Capn1 Calpain-1 catalytic subunit, Rattus norvegicus

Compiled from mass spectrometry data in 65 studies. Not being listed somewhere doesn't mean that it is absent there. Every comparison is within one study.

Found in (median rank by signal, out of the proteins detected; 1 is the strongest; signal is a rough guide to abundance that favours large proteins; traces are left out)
blood: rank 160 of 1400 (1 study)
cultured neuronal cells: rank 610 of 6300 (1 study)
NR8383 macrophages: rank 380 of 1300 (1 study)
thymus: rank 650 of 3800 (1 study)
glomerulus: rank 930 of 6200 (1 study)
prostate: rank 790 of 3900 (1 study)
trigeminal ganglion: rank 900 of 4800 (1 study)
tibialis anterior muscle: rank 340 of 640 (1 study)
skeletal muscle: rank 690 of 2600 (2 studies, 620 to 760)
C6 cells: rank 510 of 1300 (1 study)
plantaris muscle: rank 460 of 1100 (1 study)
PC12 cells: rank 840 of 3600 (3 studies, 160 to 1000)
NR8383 cells: rank 910 of 3700 (2 studies, 460 to 1400)
astrocytes: rank 910 of 3700 (1 study)
right atrium: rank 1200 of 5700 (1 study)
cochlea: rank 700 of 2000 (1 study)
lung: rank 1100 of 5100 (3 studies, 1100 to 1500)
left atrium: rank 1200 of 5600 (1 study)
bronchoalveolar lavage fluid: rank 530 of 1100 (1 study)
cerebrospinal fluid: rank 510 of 990 (1 study)
colon: rank 730 of 1800 (1 study)
right ventricle: rank 1300 of 5300 (1 study)
left ventricle: rank 1300 of 5400 (1 study)
spleen: rank 1000 of 2600 (1 study)
muscle: rank 760 of 1400 (1 study)
cardiac fibroblasts: rank 1100 of 2800 (1 study)
kidney tubules: rank 1600 of 5900 (1 study)
neurointermediate lobe of pituitary: rank 1800 of 7400 (2 studies, 1700 to 2000)
biotube graft: rank 860 of 1600 (1 study)
heart left ventricle: rank 1300 of 3300 (4 studies, 1100 to 1700)
kidney: rank 1500 of 4000 (6 studies, 1200 to 1900)
submandibular gland: rank 1600 of 4700 (1 study)
cardiomyocytes: rank 1500 of 4200 (2 studies, 1300 to 1800)
primitive heart tube: rank 2000 of 7100 (1 study)
INS-1 cells: rank 1800 of 5000 (1 study)
INS-1 832/13 cells: rank 1500 of 3200 (1 study)
heart primordium: rank 2200 of 7200 (1 study)
ovary: rank 1400 of 2400 (1 study)
bone marrow mesenchymal stromal cells: rank 2400 of 7300 (1 study)
heart: rank 1900 of 4500 (6 studies, 820 to 2100)
R28 cells: rank 1900 of 4200 (1 study)
liver: rank 1900 of 3900 (6 studies, 820 to 2600)
cardiomyocyte-neuron co-culture: rank 1500 of 2500 (1 study)
lateral septum: rank 2000 of 3800 (1 study)
spinal cord: rank 2500 of 5500 (4 studies, 1600 to 3800)
testis: rank 3400 of 5600 (1 study)
frontal cortex: rank 3800 of 6700 (1 study)
brain: rank 3900 of 6100 (2 studies, 2400 to 5300)

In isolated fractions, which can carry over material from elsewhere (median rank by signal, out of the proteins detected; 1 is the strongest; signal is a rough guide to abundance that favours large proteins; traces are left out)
PC12 cells, culture medium: rank 200 of 1900 (1 study)
L6 myoblasts, membranes: rank 670 of 6200 (1 study)
cultured neuronal cells, culture medium: rank 600 of 2900 (1 study)
liver, microsomes: rank 1500 of 5400 (1 study)

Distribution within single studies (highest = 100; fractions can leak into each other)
skeletal muscle 100, spleen 45, lung 38, kidney 33, down to brain 4
skeletal muscle 100, kidney 72, lung 67, testis 13

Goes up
7-day myotubes vs undifferentiated myoblasts [membrane-enriched fraction of rat L6 myoblast cell line differentiated into myotubes]: 1.4× (n=3)
Tbx18 transduction vs GFP transduction [neonatal rat ventricular myocytes in culture]: 1.5× (n=5)

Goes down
pregnancy (day 18 of gestation) vs non-pregnant [liver of adult female Wistar rats]: 1.6× (n=7)

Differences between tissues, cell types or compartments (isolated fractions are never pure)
defect callus with scaffold vs contralateral bone, diabetic rats, 21 days [femoral bone tissue of rats]: 1.7× lower (n=4)
tubules vs glomeruli, after ex vivo perifusion [Rattus norvegicus]: 2.1× lower (n=3)
skeletal muscle vs liver, both fresh frozen [Rattus norvegicus]: 4.8× higher (n=4)
skeletal muscle vs heart [Rattus norvegicus]: 5.7× higher (n=8, technical repeats)
testis vs kidney [Rattus norvegicus]: 5.2× lower (n=4)